# Nuclear pore membrane glycoprotein 210-like (NUP210L) in Homo sapiens

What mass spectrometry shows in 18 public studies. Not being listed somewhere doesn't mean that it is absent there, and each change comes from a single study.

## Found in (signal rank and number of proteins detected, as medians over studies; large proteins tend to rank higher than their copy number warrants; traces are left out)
sperm: rank 160 of 3300 (8 studies, middle half 120 to 250)
mural thrombus: rank 510 of 1700 (1 study)
testis: rank 1200 of 5700 (1 study)
carotid atherosclerotic plaque: rank 1100 of 4400 (1 study)
skin: rank 2200 of 5400 (1 study)
infrarenal aorta: rank 1600 of 2300 (1 study)
skeletal muscle: rank 2400 of 5100 (1 study)
colorectal tumor: rank 4300 of 10000 (1 study)

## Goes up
iPSC 201B7 vs parental dermal fibroblasts, in human induced pluripotent stem cells 201B7 vs human dermal fibroblasts HDF1388 in culture: 7.5x (n=3)
day 60 vs day 5 of maturation, wild type, in human iPSC-derived cardiomyocytes: 4.8x (n=3)
cisplatin-resistant vs cisplatin-sensitive, in human MDA-MB-231 triple-negative breast cancer cells: 2.3x (n=3)

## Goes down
IFN-γ (48 h) vs no IFN-γ, both with PTP4A1 siRNA, in human NCI-H1944 lung adenocarcinoma cells: 1.5x (n=3)